== Equus caballus ERLEC1 Endoplasmic reticulum lectin [F6Q5V6] ==

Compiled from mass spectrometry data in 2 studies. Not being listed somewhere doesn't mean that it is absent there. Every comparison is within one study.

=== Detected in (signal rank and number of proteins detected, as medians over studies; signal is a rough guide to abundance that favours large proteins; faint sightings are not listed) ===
- myofibroblasts | no. 1500 of 3200 (1 study)
- common digital extensor tendon | no. 2500 of 3800 (1 study)
- superficial digital flexor tendon | no. 2900 of 4600 (1 study)